**Os01g0542000 (Os01g0542000 protein) in Oryza sativa**

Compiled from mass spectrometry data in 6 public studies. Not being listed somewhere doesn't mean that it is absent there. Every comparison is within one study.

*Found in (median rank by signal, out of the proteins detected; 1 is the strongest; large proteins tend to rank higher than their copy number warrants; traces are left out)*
- seed [rank 920 of 6000 (1 study)]
- seedling [rank 800 of 4200 (1 study)]
- leaf [rank 1200 of 7700 (4 studies, 660 to 1600)]
- cultured cells [rank 1100 of 1900 (1 study)]